Title: rplP (Large ribosomal subunit protein uL16) in Enterococcus faecalis

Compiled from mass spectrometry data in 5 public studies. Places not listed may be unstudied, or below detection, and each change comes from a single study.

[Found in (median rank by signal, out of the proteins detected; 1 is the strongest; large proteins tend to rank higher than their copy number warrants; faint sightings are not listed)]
biofilm (Proteus mirabilis with Enterococcus faecalis) | #89 of 5000 (1 study)
cultured cells | #190 of 1700 (3 studies, 73 to 330)

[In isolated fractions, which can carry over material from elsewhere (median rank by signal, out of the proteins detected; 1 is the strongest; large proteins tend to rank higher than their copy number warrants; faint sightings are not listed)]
cultured cells, soluble fraction | #24 of 1500 (1 study)